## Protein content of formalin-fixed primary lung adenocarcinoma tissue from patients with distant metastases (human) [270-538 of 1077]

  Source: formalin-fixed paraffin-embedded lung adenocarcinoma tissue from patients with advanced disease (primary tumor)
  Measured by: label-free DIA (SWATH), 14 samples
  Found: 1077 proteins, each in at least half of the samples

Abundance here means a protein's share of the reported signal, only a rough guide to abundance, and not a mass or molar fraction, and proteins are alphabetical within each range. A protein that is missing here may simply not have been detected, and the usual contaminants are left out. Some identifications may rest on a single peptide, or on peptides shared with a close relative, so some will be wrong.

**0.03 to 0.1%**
Gene name	Name
A1BG	Alpha-1B-glycoprotein
A2M	Alpha-2-macroglobulin
ACO2	Aconitate hydratase, mitochondrial
ACTR2	Actin-related protein 2
AHCY	Adenosylhomocysteinase
AK2	Adenylate kinase 2, mitochondrial
AK3	GTP:AMP phosphotransferase AK3, mitochondrial
AKR1A1	Aldo-keto reductase family 1 member A1
AKR1B1	Aldo-keto reductase family 1 member B1
AKR1C1	Aldo-keto reductase family 1 member C1
ALDH1A1	Aldehyde dehydrogenase 1A1
ALDH2	Aldehyde dehydrogenase, mitochondrial
ALDH7A1	Alpha-aminoadipic semialdehyde dehydrogenase
ALDH9A1	4-trimethylaminobutyraldehyde dehydrogenase
ALDOC	Fructose-bisphosphate aldolase C
ALOX5AP	Arachidonate 5-lipoxygenase-activating protein
ALYREF	THO complex subunit 4
AMBP	Protein AMBP
ANXA11	Annexin A11
ANXA3	Annexin A3
ANXA6	Annexin A6
AP2S1	AP-2 complex subunit sigma
APMAP	Adipocyte plasma membrane-associated protein
APOD	Apolipoprotein D
ARF3/ARF1	ADP-ribosylation factor 3
ARHGDIB	Rho GDP-dissociation inhibitor 2
ARPC5	Actin-related protein 2/3 complex subunit 5
ATP1A1	Sodium/potassium-transporting ATPase subunit alpha-1
ATP5F1C	ATP synthase F(1) complex subunit gamma, mitochondrial
ATP5F1D	ATP synthase F(1) complex subunit delta, mitochondrial
ATP5PO	ATP synthase peripheral stalk subunit OSCP, mitochondrial
ATP6V1A	V-type proton ATPase catalytic subunit A
AZU1	Azurocidin
BGN	Biglycan
BLVRA	Biliverdin reductase A
BSG	Basigin
C3	Complement C3
C4A/C4B	Complement C4-A
C9	Complement component C9
CA2	Carbonic anhydrase 2
CALU	Calumenin
CANX	Calnexin
CAPN2	Calpain-2 catalytic subunit
CAPZA1	F-actin-capping protein subunit alpha-1
CAPZB	F-actin-capping protein subunit beta
CCT3	T-complex protein 1 subunit gamma
CCT4	T-complex protein 1 subunit delta
CDC42	Cell division control protein 42 homolog
CEACAM5	Cell adhesion molecule CEACAM5
CEACAM6	Cell adhesion molecule CEACAM6
CLU	Clusterin
COL1A2	Collagen alpha-2(I) chain
COL4A1	Collagen alpha-1(IV) chain
CORO1B	Coronin-1B
CORO1C	Coronin-1C
COTL1	Coactosin-like protein
COX6C	Cytochrome c oxidase subunit 6C
CRYZ	Quinone oxidoreductase
CS	Citrate synthase, mitochondrial
CSRP1	Cysteine and glycine-rich protein 1
CSTB	Cystatin-B
CTSC	Dipeptidyl peptidase 1
CUTA	Protein CutA
CYB5R3	NADH-cytochrome b5 reductase 3
CYCS	Cytochrome c
DCXR	L-xylulose reductase
DDOST	Dolichyl-diphosphooligosaccharide--protein glycosyltransferase 48 kDa subunit
DDX17	Probable ATP-dependent RNA helicase DDX17
DDX39A/DDX39B	ATP-dependent RNA helicase DDX39A
DHX9	ATP-dependent RNA helicase A
DLAT	Dihydrolipoyllysine-residue acetyltransferase component of pyruvate dehydrogenase complex, mitochondrial
DPT	Dermatopontin
DPYSL3	Dihydropyrimidinase-related protein 3
DPYSL5	Dihydropyrimidinase-related protein 5
ECH1	Delta(3,5)-Delta(2,4)-dienoyl-CoA isomerase, mitochondrial
EEF1B2	Elongation factor 1-beta
EEF1G	Elongation factor 1-gamma
EIF2S1	Eukaryotic translation initiation factor 2 subunit 1
EIF5A/EIF5AL1/EIF5A2	Eukaryotic translation initiation factor 5A-1
EIF6	Eukaryotic translation initiation factor 6
ELAVL1	ELAV-like protein 1
EMILIN1	EMILIN-1
EPHX1	Epoxide hydrolase 1
EPX	Eosinophil peroxidase
ERP29	Endoplasmic reticulum resident protein 29
ETFB	Electron transfer flavoprotein subunit beta
FABP3	Fatty acid-binding protein, heart
FBLN1	Fibulin-1
FGG	Fibrinogen gamma chain
FKBP1A	Peptidyl-prolyl cis-trans isomerase FKBP1A
FKBP2	Peptidyl-prolyl cis-trans isomerase FKBP2
FSCN1	Fascin
FTH1	Ferritin heavy chain
FUCA1	Tissue alpha-L-fucosidase
G6PD	Glucose-6-phosphate 1-dehydrogenase
GAA	Lysosomal alpha-glucosidase
GFUS	GDP-L-fucose synthase
GLUD1	Glutamate dehydrogenase 1, mitochondrial
GNB1	Guanine nucleotide-binding protein G(I)/G(S)/G(T) subunit beta-1
GNB2	Guanine nucleotide-binding protein G(I)/G(S)/G(T) subunit beta-2
GNG12	Guanine nucleotide-binding protein G(I)/G(S)/G(O) subunit gamma-12
GPI	Glucose-6-phosphate isomerase
GPX1	Glutathione peroxidase 1
H1-0	Histone H1.0
H1-5	Histone H1.5
H2AZ1/H2AZ2	Histone H2A.Z
HBG2	Hemoglobin subunit gamma-2
HEXB	Beta-hexosaminidase subunit beta
HK1	Hexokinase-1
HLA-C	HLA class I histocompatibility antigen, C alpha chain
HNRNPA1	Heterogeneous nuclear ribonucleoprotein A1
HNRNPDL	Heterogeneous nuclear ribonucleoprotein D-like
HNRNPH1	Heterogeneous nuclear ribonucleoprotein H
HNRNPH3	Heterogeneous nuclear ribonucleoprotein H3
HNRNPM	Heterogeneous nuclear ribonucleoprotein M
HNRNPR	Heterogeneous nuclear ribonucleoprotein R
HNRNPU	Heterogeneous nuclear ribonucleoprotein U
HP1BP3	Heterochromatin protein 1-binding protein 3
HSD17B4	Peroxisomal multifunctional enzyme type 2
HSP90AA1	Heat shock protein HSP 90-alpha
HSPG2	Basement membrane-specific heparan sulfate proteoglycan core protein
IDH1	Isocitrate dehydrogenase [NADP] cytoplasmic
IDH2	Isocitrate dehydrogenase [NADP], mitochondrial
IGHG3	Immunoglobulin heavy constant gamma 3
IGHM	Immunoglobulin heavy constant mu
IGHV1-69D/IGHV1-3/IGHV1-69/…	Immunoglobulin heavy variable 1-69D
IGKV2-28/IGKV2-40/IGKV2D-40/…	Immunoglobulin kappa variable 2-28
IGLV1-47	Immunoglobulin lambda variable 1-47
IL1R2	Interleukin-1 receptor type 2
ITGB1	Integrin beta-1
ITIH2	Inter-alpha-trypsin inhibitor heavy chain H2
JCHAIN	Immunoglobulin J chain
KCTD12	BTB/POZ domain-containing protein KCTD12
KNG1	Kininogen-1
LAMC1	Laminin subunit gamma-1
LAMP2	Lysosome-associated membrane glycoprotein 2
LAP3	Cytosol aminopeptidase
LASP1	LIM and SH3 domain protein 1
LMNB2	Lamin-B2
LTA4H	Leukotriene A-4 hydrolase
LUM	Lumican
MAOA	Amine oxidase [flavin-containing] A
MAPK1	Mitogen-activated protein kinase 1
MDH1	Malate dehydrogenase, cytoplasmic
ME2	NAD-dependent malic enzyme, mitochondrial
MFAP2	Microfibrillar-associated protein 2
MPO	Myeloperoxidase
MPST	3-mercaptopyruvate sulfurtransferase
MVP	Major vault protein
MYL9	Myosin regulatory light polypeptide 9
MZB1	Marginal zone B- and B1-cell-specific protein
NAGK	N-acetyl-D-glucosamine kinase
NAMPT	Nicotinamide phosphoribosyltransferase
NANS	N-acetylneuraminate-9-phosphate synthase
NAXE	NAD(P)H-hydrate epimerase
NPM1	Nucleophosmin
NQO1	NAD(P)H dehydrogenase [quinone] 1
OGN	Mimecan
ORM1	Alpha-1-acid glycoprotein 1
OSTF1	Osteoclast-stimulating factor 1
PABPC1	Polyadenylate-binding protein 1
PABPN1/BCL2L2	Polyadenylate-binding protein 2
PAFAH1B2	Platelet-activating factor acetylhydrolase IB subunit alpha2
PCMT1	Protein-L-isoaspartate(D-aspartate) O-methyltransferase
PDIA4	Protein disulfide-isomerase A4
PGAM1	Phosphoglycerate mutase 1
PGLS	6-phosphogluconolactonase
PGM1	Phosphoglucomutase-1
PHB2	Prohibitin-2
PLD3	5'-3' exonuclease PLD3
PLEC	Plectin
PNP	Purine nucleoside phosphorylase
POTEI	POTE ankyrin domain family member I
PPP2CB/PPP2CA	Serine/threonine-protein phosphatase 2A catalytic subunit beta isoform
PPP2R1A	Serine/threonine-protein phosphatase 2A 65 kDa regulatory subunit A alpha isoform
PRDX3	Thioredoxin-dependent peroxide reductase, mitochondrial
PRDX4	Peroxiredoxin-4
PRELP	Prolargin
PRKCSH	Glucosidase 2 subunit beta
PSMA1	Proteasome subunit alpha type-1
PSMA2	Proteasome subunit alpha type-2
PSMA3	Proteasome subunit alpha type-3
PSMA5	Proteasome subunit alpha type-5
PSMB3	Proteasome subunit beta type-3
PSMB9	Proteasome subunit beta type-9
PSME1	Proteasome activator complex subunit 1
RAB5A/RAB5C/RAB5B	Ras-related protein Rab-5A
RAC1	Ras-related C3 botulinum toxin substrate 1
RALY	RNA-binding protein Raly
RCC1	Regulator of chromosome condensation
RCC2	Protein RCC2
RHOA	Transforming protein RhoA
RNH1	Ribonuclease inhibitor
RPL17	Large ribosomal subunit protein uL22
RPL24	Large ribosomal subunit protein eL24
RPL27	Large ribosomal subunit protein eL27
RPL35A	Large ribosomal subunit protein eL33
RPL36	Large ribosomal subunit protein eL36
RPL39/RPL39P5	Large ribosomal subunit protein eL39
RPL5	Large ribosomal subunit protein uL18
RPL9	Large ribosomal subunit protein uL6
RPLP1	Large ribosomal subunit protein P1
RPS10	Small ribosomal subunit protein eS10
RPS12	Small ribosomal subunit protein eS12
RPS19	Small ribosomal subunit protein eS19
RPS24	Small ribosomal subunit protein eS24
RPS3A	Small ribosomal subunit protein eS1
RPS5	Small ribosomal subunit protein uS7
RRAS/RRAS2	Ras-related protein R-Ras
RUVBL2	RuvB-like 2
S100A9	Protein S100-A9
SBDS	Ribosome maturation protein SBDS
SCARB2	Lysosome membrane protein 2
SDHB	Succinate dehydrogenase [ubiquinone] iron-sulfur subunit, mitochondrial
SERPINB1	Leukocyte elastase inhibitor
SERPINB6	Serpin B6
SERPINH1	Serpin H1
SETSIP/SET	Protein SETSIP
SFTPB	Pulmonary surfactant-associated protein B
SH3BGRL3	SH3 domain-binding glutamic acid-rich-like protein 3
SHMT2	Serine hydroxymethyltransferase, mitochondrial
SLC25A5	ADP/ATP translocase 2
SLC4A1	Band 3 anion transport protein
SLPI	Antileukoproteinase
SND1	Staphylococcal nuclease domain-containing protein 1
SNRPD1	Small nuclear ribonucleoprotein Sm D1
SNRPGP15/SNRPG	Putative small nuclear ribonucleoprotein G-like protein 15
SNX3	Sorting nexin-3
SOD2	Superoxide dismutase [Mn], mitochondrial
SPCS3	Signal peptidase complex subunit 3
SRI	Sorcin
SRM	Spermidine synthase
SRP14	Signal recognition particle 14 kDa protein
SSR1	Translocon-associated protein subunit alpha
STOM	Stomatin
SUB1	Activated RNA polymerase II transcriptional coactivator p15
SUMO3/SUMO2/SUMO4	Small ubiquitin-related modifier 3
TCP1	T-complex protein 1 subunit alpha
TFG	Protein TFG
TGFBI	Transforming growth factor-beta-induced protein ig-h3
TGM2	Protein-glutamine gamma-glutamyltransferase 2
THBS1	Thrombospondin-1
TMEM109	Voltage-gated monoatomic cation channel TMEM109
TNC	Tenascin
TPM3	Tropomyosin alpha-3 chain
TPM4	Tropomyosin alpha-4 chain
TPSB2/TPSAB1	Tryptase beta-2
TXN	Thioredoxin
TXNDC5	Thioredoxin domain-containing protein 5
UBA1	Ubiquitin-like modifier-activating enzyme 1
UBE2N	Ubiquitin-conjugating enzyme E2 N
UBE2V1	Ubiquitin-conjugating enzyme E2 variant 1
UGP2	UTP--glucose-1-phosphate uridylyltransferase
UQCRC1	Cytochrome b-c1 complex subunit 1, mitochondrial
UQCRFS1P1/UQCRFS1	Putative cytochrome b-c1 complex subunit Rieske-like protein 1
UQCRQ	Cytochrome b-c1 complex subunit 8
VCL	Vinculin
VDAC1	Non-selective voltage-gated ion channel VDAC1
WDR1	WD repeat-containing protein 1
XRCC6	X-ray repair cross-complementing protein 6
YWHAB	14-3-3 protein beta/alpha
YWHAE	14-3-3 protein epsilon

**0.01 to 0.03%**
Gene	Protein
APOE	Apolipoprotein E
CAP1	Adenylyl cyclase-associated protein 1
CAPNS1	Calpain small subunit 1
MTCH2	Mitochondrial carrier homolog 2
SEC61B	Protein transport protein Sec61 subunit beta
SEPTIN2	Septin-2
UFC1	Ubiquitin-fold modifier-conjugating enzyme 1